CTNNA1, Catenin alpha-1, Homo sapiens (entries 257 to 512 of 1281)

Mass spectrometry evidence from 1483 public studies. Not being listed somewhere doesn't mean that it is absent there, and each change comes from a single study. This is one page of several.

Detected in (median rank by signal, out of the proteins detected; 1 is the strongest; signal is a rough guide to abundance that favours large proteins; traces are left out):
• pancreatic islets; #360 of 4700 (3 studies, 110 to 560)
• placenta barrier model; #450 of 7000 (1 study)
• 1411H cells; #240 of 2100 (1 study)
• Ewing sarcoma xenograft tumors (Homo sapiens with Mus musculus); #400 of 5600 (1 study)
• Burkitt lymphoma tumor; #370 of 4900 (1 study)
• endothelial cells; #280 of 2700 (2 studies, 54 to 500)
• synovial membrane; #440 of 7000 (1 study)
• pericytes (Homo sapiens with Severe acute respiratory syndrome coronavirus 2); #430 of 6500 (1 study)
• embryo; #190 of 1200 (1 study)
• pancreatic stellate cells; #350 of 4200 (1 study)
• lung tumor; #370 of 4700 (5 studies, 180 to 1500)
• NCI-H1650 cells; #320 of 3300 (1 study)
• bone marrow mesenchymal stromal cells; #380 of 4800 (2 studies, 200 to 560)
• neural stem cells; #500 of 8400 (2 studies, 380 to 630)
• GAMG cells; #460 of 7000 (2 studies, 310 to 610)
• colon organoids; #320 of 3300 (3 studies, 130 to 470)
• nasal mucosa; #280 of 2400 (2 studies, 200 to 350)
• meibomian gland carcinoma cells; #350 of 3800 (1 study)
• pancreas; #340 of 3600 (6 studies, 250 to 550)
• glioblastoma stem cells; #310 of 2900 (2 studies, 160 to 460)
• HPDE cells; #290 of 2500 (1 study)
• kidney tubules; #400 of 5000 (1 study)
• SiHa cells (Homo sapiens with Human papillomavirus type 16); #360 of 3900 (1 study)
• kidney; #310 of 3000 (9 studies, middle half 150 to 490)
• colorectal tumor; #370 of 4000 (5 studies, 260 to 830)
• 293T cells (Homo sapiens with Severe acute respiratory syndrome coronavirus 2); #500 of 7600 (1 study)
• fibroblasts (Homo sapiens with Human betaherpesvirus 5); #480 of 6900 (1 study)
• pericytes (Homo sapiens with Human immunodeficiency virus 1 with Severe acute respiratory syndrome coronavirus 2); #470 of 6500 (1 study)
• A375R cells; #440 of 5600 (1 study)
• cortical organoids; #410 of 4800 (5 studies, 380 to 550)
• NUGC-4 cells; #290 of 2300 (1 study)
• HFFF2 cells (Homo sapiens with Human betaherpesvirus 5); #490 of 6800 (1 study)
• U2OS cells; #410 of 4800 (20 studies, middle half 280 to 660)
• left ventricle; #420 of 5000 (5 studies, 280 to 720)
• dental pulp stem cells; #390 of 4400 (1 study)
• A549 cells; #470 of 6200 (31 studies, middle half 300 to 720)
• prostate; #300 of 2500 (4 studies, 190 to 780)
• SK-OV-3 cells; #400 of 4400 (4 studies, 220 to 530)
• SKOV3-IP1 cells; #480 of 6300 (1 study)
• terminal ileum; #240 of 1500 (1 study)
• gingival fibroblasts (Homo sapiens with Human alphaherpesvirus 1); #430 of 5200 (1 study)
• cardiac endothelial cells; #560 of 8400 (1 study)
• pleura; #450 of 5500 (1 study)
• A375 cells; #460 of 5800 (15 studies, middle half 340 to 890)
• ERα-CALUX cells; #420 of 4700 (1 study)
• HPNE cells; #430 of 4900 (1 study)
• Huh7 cells (Homo sapiens with SARS coronavirus); #500 of 6500 (1 study)
• WM-266-4 cells; #310 of 2500 (1 study)
• H4 cells; #440 of 5100 (1 study)
• blood outgrowth endothelial cells; #560 of 8300 (1 study)
• Huh7 cells; #500 of 6500 (14 studies, middle half 440 to 660)
• left atrium; #450 of 5300 (1 study)
• myoblasts (Homo sapiens with Zika virus); #360 of 3300 (1 study)
• 22Rv1 cells; #450 of 5100 (9 studies, middle half 410 to 700)
• bile duct; #330 of 2800 (2 studies, 160 to 500)
• bone marrow stromal cells; #340 of 2800 (2 studies, 250 to 420)
• ChiPS4 cells; #400 of 3900 (1 study)
• HCC1937 cells; #410 of 4100 (1 study)
• NIH:OVCAR-3 cells; #450 of 4900 (1 study)
• thyroid gland; #400 of 4000 (3 studies, 220 to 490)
• MRC-5 cells; #380 of 3500 (3 studies, 140 to 730)
• differentiated neurons; #360 of 3200 (1 study)
• ascending colon; #310 of 2300 (1 study)
• MFM223 and MDA-MB-231 cells; #540 of 6900 (1 study)
• SW1463 cells; #610 of 8600 (1 study)
• urinary bladder; #360 of 3100 (2 studies, 89 to 640)
• MKL-1 cells (Homo sapiens with Merkel cell polyomavirus); #410 of 3900 (1 study)
• RPE1 cells; #360 of 3000 (5 studies, 330 to 760)
• MCF10A cells; #380 of 3400 (11 studies, middle half 240 to 430)
• 2102Ep cells; #370 of 3200 (1 study)
• endometrium; #420 of 4000 (1 study)
• OE19 cells; #380 of 3200 (1 study)
• UT-7 cells; #510 of 5900 (1 study)
• UM-UC-3 cells; #430 of 4100 (2 studies, 400 to 460)
• Patu-T cells; #350 of 2800 (1 study)
• SUM159PT cells; #500 of 5600 (6 studies, 180 to 1400)
• HFFF-TERT fibroblasts (Homo sapiens with Human betaherpesvirus 5); #560 of 7000 (2 studies, 140 to 970)
• umbilical vein endothelial cells; #430 of 4100 (6 studies, 220 to 940)
• meningioma; #270 of 1600 (2 studies, 200 to 340)
• DAOY cells; #520 of 5900 (2 studies, 450 to 590)
• decidua; #290 of 1900 (1 study)
• H9 embryonic stem cells; #460 of 4600 (1 study)
• NT2 cells; #530 of 6100 (2 studies, 390 to 660)
• lung endothelial cells; #620 of 8500 (1 study)
• A549 cells (Homo sapiens with Influenza A virus); #570 of 7100 (4 studies, 390 to 730)
• MEL202 R625G-DEG cells; #610 of 7900 (1 study)
• brain endothelial cells; #630 of 8500 (1 study)
• kidney endothelial cells; #630 of 8500 (1 study)
• hepatocytes; #410 of 3500 (7 studies, 300 to 740)
• skin fibroblasts; #430 of 3900 (8 studies, middle half 270 to 550)
• hESC-derived organoids; #580 of 7200 (1 study)
• lung; #390 of 3200 (10 studies, middle half 260 to 530)
• neural stem cell spheroids; #360 of 2600 (1 study)
• fibroblastic foci; #360 of 2700 (1 study)
• colorectal adenoma; #500 of 5200 (2 studies, 400 to 600)
• proximal colon; #270 of 1600 (1 study)
• BJ fibroblasts; #350 of 2500 (1 study)
• H4 neuroglioma cells; #410 of 3500 (1 study)
• anterior lens capsule; #520 of 5500 (1 study)
• breast tumor; #430 of 3700 (8 studies, middle half 300 to 510)
• HEK293T cells (Homo sapiens with Human immunodeficiency virus 1); #200 of 800 (1 study)
• ovarian clear cell carcinoma cells; #550 of 6100 (1 study)
• mitral valve; #380 of 3000 (1 study)
• Huh7 cells (Homo sapiens with MERS coronavirus); #590 of 6900 (1 study)
• distal colon; #280 of 1600 (1 study)
• epidermis of skin equivalent; #430 of 3700 (1 study)
• choroid plexus organoids; #570 of 6300 (1 study)
• limbal epithelial stem cells; #460 of 4100 (1 study)
• MDA-MB-415 cells; #460 of 4000 (1 study)
• HEK293 Flp-In cells; #660 of 8400 (1 study)
• HK-2 cells; #490 of 4600 (2 studies, 83 to 900)
• HUVEC-CS cells; #560 of 5900 (1 study)
• dermal fibroblasts; #530 of 5300 (10 studies, middle half 310 to 640)
• HSMM-C3 cells; #470 of 4100 (1 study)
• A549 cells (Homo sapiens with Severe acute respiratory syndrome coronavirus 2); #470 of 4100 (4 studies, 140 to 1300)
• keratinocytes; #460 of 4000 (5 studies, 340 to 590)
• mesenchymal stem cells; #510 of 4800 (4 studies, 340 to 740)
• SNU-423 cells; #600 of 6600 (1 study)
• maternal-fetal contact region; #260 of 1200 (1 study)
• dermal microvascular endothelial cells; #610 of 6700 (2 studies, 76 to 1100)
• alveoli; #280 of 1400 (1 study)
• HFF-1 cells (Homo sapiens with Human betaherpesvirus 5); #530 of 5100 (1 study)
• Huh1 cells; #570 of 5900 (2 studies, 230 to 920)
• skin; #420 of 3200 (12 studies, middle half 350 to 520)
• HFF cells infected with parasites (Toxoplasma gondii with Homo sapiens); #480 of 4000 (1 study)
• CuFi-5 cells; #460 of 3700 (1 study)
• liver endothelial cells; #690 of 8400 (1 study)
• HEK293T cells (Homo sapiens with Human immunodeficiency virus 2); #220 of 820 (1 study)
• RCC4 cells; #600 of 6300 (1 study)
• KM12C cells; #630 of 6800 (1 study)
• HT-29 cells; #650 of 7100 (6 studies, 78 to 1000)
• RD cells (Homo sapiens with Enterovirus A71); #390 of 2600 (1 study)
• stem cell-derived cardiomyocyte aggregates; #480 of 4000 (1 study)
• KM12SM cells; #630 of 6700 (1 study)
• hCMEC/D3 cells; #580 of 5500 (2 studies, 430 to 720)
• liver spheroids; #470 of 3700 (2 studies, 380 to 570)
• neural progenitor cells; #590 of 5700 (5 studies, 500 to 1300)
• heart left ventricle; #440 of 3100 (5 studies, 220 to 940)
• SK-BR-3 cells; #580 of 5600 (3 studies, 400 to 890)
• head and neck squamous cell carcinoma tumor; #750 of 9200 (1 study)
• ventricular zone; #400 of 2600 (1 study)
• testis; #600 of 5700 (1 study)
• iPSC-derived astrocytes; #650 of 6800 (4 studies, 88 to 1200)
• gingival epithelial cells; #270 of 1100 (1 study)
• glomeruli; #320 of 1600 (3 studies, 260 to 750)
• amnion; #370 of 2100 (1 study)
• small intestine epithelium; #240 of 890 (1 study)
• trophectoderm-like cells; #740 of 8600 (1 study)
• cerebral organoids; #590 of 5400 (9 studies, middle half 490 to 750)
• RD cells; #710 of 7700 (2 studies, 500 to 910)
• cholangiocytes; #700 of 7500 (1 study)
• frontal lobe; #440 of 3000 (1 study)
• low-grade serous ovarian cancer cells; #470 of 3400 (1 study)
• intrahepatic cholangiocarcinoma cell lines; #420 of 2700 (1 study)
• RMG-1 cells; #410 of 2500 (1 study)
• AC16 cells; #650 of 6500 (2 studies, 440 to 860)
• DLD-1 cells; #530 of 4200 (8 studies, middle half 310 to 710)
• cultured cancer cells; #740 of 8300 (1 study)
• pericytes; #660 of 6500 (1 study)
• SNU-387 cells; #650 of 6300 (2 studies)
• HSC-6 cells; #470 of 3200 (1 study)
• AsPC-1 cells; #520 of 4000 (3 studies, 450 to 560)
• KURAMOCHI cells; #590 of 5100 (1 study)
• SGBS preadipocytes; #420 of 2600 (1 study)
• cervical squamous cell carcinoma cells; #660 of 6300 (1 study)
• RH36 cells; #540 of 4300 (1 study)
• spleen; #470 of 3200 (1 study)
• cardiac fibroblasts; #470 of 3200 (2 studies, 290 to 650)
• interventricular septum; #610 of 5400 (1 study)
• cancer cell lines; #690 of 6900 (2 studies, 280 to 1100)
• metastatic tumor; #380 of 2100 (1 study)
• DU145 cells; #660 of 6200 (2 studies, 570 to 750)
• Expi293F cells; #490 of 3400 (1 study)
• D283 Med cells; #820 of 9600 (1 study)
• WaGa cells (Homo sapiens with Merkel cell polyomavirus); #540 of 4200 (1 study)
• kidney organoids; #520 of 3800 (2 studies, 460 to 590)
• fibroblasts (Homo sapiens with human cytomegalovirus); #690 of 6600 (1 study)
• RT-112 cells; #430 of 2600 (2 studies, 73 to 790)
• breast lobules; #260 of 900 (1 study)
• LM3 cells; #620 of 5300 (1 study)
• menstrual blood-derived mesenchymal stem cells; #310 of 1300 (1 study)
• myoblasts; #440 of 2700 (2 studies, 350 to 530)
• lung adenocarcinoma cells; #720 of 7100 (2 studies, 440 to 1000)
• colon cancer cells; #680 of 6100 (1 study)
• OVCAR-8 cells; #560 of 4100 (2 studies, 540 to 570)
• SK-MEL-28 cells; #730 of 7000 (2 studies, 420 to 1000)
• oral squamous cell carcinoma; #590 of 4600 (1 study)
• WI-38 cells; #440 of 2500 (1 study)
• foreskin fibroblasts; #480 of 3000 (3 studies, 160 to 660)
• chorionic villi; #300 of 1100 (2 studies)
• MNT-1 cells; #670 of 5800 (2 studies, 200 to 1100)
• prostate cancer organoids; #740 of 7100 (1 study)
• iPSC-derived midbrain progenitor cells; #720 of 6700 (1 study)
• SCC-25 cells; #510 of 3300 (1 study)
• exocrine pancreas parenchyma; #440 of 2500 (1 study)
• bone marrow mesenchymal progenitor cells; #520 of 3500 (1 study)
• heart; #470 of 2800 (5 studies, 360 to 840)
• SET-2 cells; #690 of 5900 (1 study)
• midbrain organoids; #590 of 4400 (2 studies, 390 to 800)
• tubulointerstitium; #320 of 1300 (1 study)
• neuroblastoma cells; #440 of 2300 (2 studies, 300 to 580)
• LS174T cells; #630 of 4700 (2 studies, 410 to 840)
• PeTa cells; #550 of 3700 (1 study)
• NCI-H1975 cells; #680 of 5500 (2 studies, 330 to 1000)
• H1975 cells; #500 of 3000 (1 study)
• paraganglioma; #540 of 3500 (1 study)
• HFF-1 cells; #630 of 4700 (4 studies, 260 to 740)
• A549-ACE2 cells; #700 of 5700 (3 studies, 120 to 1100)
• trophectoderm stem cells; #510 of 3000 (1 study)
• Flp-In T-REx 293 cells; #850 of 8300 (1 study)
• T24 cells; #620 of 4400 (4 studies, 160 to 1600)
• HAP1 cells; #790 of 7100 (10 studies, middle half 250 to 1300)
• A549-ACE2 cells (Homo sapiens with Severe acute respiratory syndrome coronavirus 2); #710 of 5700 (3 studies, 190 to 1100)
• NT2-D1 cells; #650 of 4800 (1 study)
• adrenal gland; #740 of 6300 (3 studies, 740 to 1000)
• brain organoids (Homo sapiens with Oropouche virus); #680 of 5200 (1 study)
• SK-N-SH cells; #540 of 3300 (1 study)
• OMM2.3 cells; #540 of 3300 (1 study)
• liver; #650 of 4700 (21 studies, middle half 430 to 880)
• diffuse intrinsic pontine glioma cells; #550 of 3300 (1 study)
• stratum corneum; #570 of 3500 (1 study)
• LPS141 cells; #790 of 6600 (1 study)
• NCI-H23 cells; #750 of 6100 (2 studies, 660 to 840)
• blastocyst; #740 of 5800 (1 study)
• medulloblastoma tumor; #880 of 8300 (1 study)
• pancreatic cancer cells; #820 of 7000 (2 studies, 660 to 970)
• melanoma; #830 of 7300 (3 studies, 250 to 1400)
• SK-MEL-147 cells; #870 of 8000 (1 study)
• HMC3 cells; #880 of 8100 (2 studies, 610 to 1200)
• 293T cells; #720 of 5400 (2 studies, 490 to 960)
• breast; #470 of 2300 (6 studies, 180 to 1100)
• PEO1 cells; #790 of 6300 (1 study)
• adipose-derived stem cells; #560 of 3100 (1 study)
• tonsil; #710 of 5000 (1 study)
• LN-229 cells; #450 of 2000 (2 studies, 410 to 490)
• medulloblastoma; #890 of 7700 (2 studies, 850 to 930)
• brainstem organoids; #560 of 3000 (1 study)
• oral squamous cell carcinoma tissue; #420 of 1700 (1 study)
• vestibular schwannoma; #240 of 530 (1 study)
• placenta; #410 of 1600 (3 studies, 280 to 500)
• JJN-3 cells; #950 of 8400 (1 study)
• iPSC-derived skeletal muscle cells; #350 of 1200 (1 study)
• CaOV3 cells; #760 of 5000 (1 study)
• SH-SY5Y cells; #900 of 7100 (16 studies, middle half 740 to 1100)
• lymph node; #480 of 2000 (1 study)
• myospheres; #540 of 2500 (1 study)
• skeletal muscle myotubes; #640 of 3400 (2 studies, 190 to 1100)
• iPSC-derived neurons; #910 of 6800 (6 studies, 460 to 3900)
• testicular peritubular cells; #560 of 2600 (2 studies, 450 to 670)
• mural thrombus; #460 of 1700 (1 study)
• glioblastoma tumor; #630 of 3100 (1 study)
• mammary gland; #350 of 950 (1 study)
• pluripotent stem cells; #850 of 5600 (1 study)
• sputum; #500 of 1900 (2 studies)
• alveolar type 2 epithelial cells; #580 of 2600 (1 study)
• glioblastoma; #690 of 3600 (7 studies, 170 to 1600)